IARS1 – isoleucine--tRNA ligase, Sus scrofa

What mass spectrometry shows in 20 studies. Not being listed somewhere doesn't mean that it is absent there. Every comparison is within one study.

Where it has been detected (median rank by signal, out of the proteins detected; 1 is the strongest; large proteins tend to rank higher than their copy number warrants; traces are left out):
pituitary gland  no. 250 of 6400 (1 study)
pancreas  no. 320 of 6500 (2 studies, 310 to 340)
pancreatic ductal organoids  no. 530 of 8300 (1 study)
granulosa cells  no. 400 of 3100 (1 study)
endometrium  no. 540 of 5100 (1 study)
anterior pituitary cells  no. 620 of 6400 (1 study)
artery  no. 480 of 2100 (1 study)
skeletal muscle  no. 680 of 3000 (1 study)
liver  no. 1000 of 5600 (1 study)
cerebral cortex  no. 980 of 4600 (1 study)
kidney  no. 960 of 3300 (1 study)
breast  no. 850 of 2200 (1 study)
heart  no. 980 of 2400 (1 study)
caudate nucleus  no. 1500 of 5100 (1 study)
lung  no. 1400 of 4200 (2 studies, 1200 to 1700)
airway leukocytes  no. 1100 of 2400 (1 study)
lung lower lobe  no. 1200 of 3200 (1 study)
lung upper lobe  no. 1200 of 2900 (1 study)
oocytes  no. 1000 of 1700 (1 study)
longissimus dorsi muscle  no. 1900 of 5100 (1 study)
lung  no. 1900 of 4600 (1 study)

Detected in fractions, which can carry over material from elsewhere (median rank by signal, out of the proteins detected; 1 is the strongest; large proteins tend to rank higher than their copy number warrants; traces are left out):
artery, decellularized extracellular matrix  no. 360 of 2400 (1 study)
gastric parietal cells, tubulovesicles  no. 540 of 2400 (1 study)